Pseudomonas putida Coniferyl alcohol dehydrogenase (calA) [Q88K65]

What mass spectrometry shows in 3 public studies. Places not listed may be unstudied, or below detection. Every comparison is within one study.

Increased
  isoprenol vs no isoprenol [Pseudomonas putida KT2440 strain HGL0496 cultured in M9 glucose medium]: 62-fold (n=3)
  isoprenol vs no isoprenol [Pseudomonas putida KT2440 strain HGL0500 cultured in M9 glucose medium]: 90-fold (n=3)
  isoprenol vs no isoprenol [Pseudomonas putida KT2440 strain HGL0638 cultured in M9 glucose medium]: 260-fold (n=3)
  isoprenol vs no isoprenol [Pseudomonas putida KT2440 strain HGL0640 cultured in M9 glucose medium]: 170-fold (n=3)
  0.2 mM NaF vs no NaF in crcB deletion [Pseudomonas putida KT2440 cells in early exponential growth]: 1.5-fold (n=3)

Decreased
  acetate vs glucose as sole carbon source [rhamnolipid-producing Pseudomonas putida JAG1 (KT2440 derivative) cells grown in M9 mineral medium]: 1.5-fold (n=5)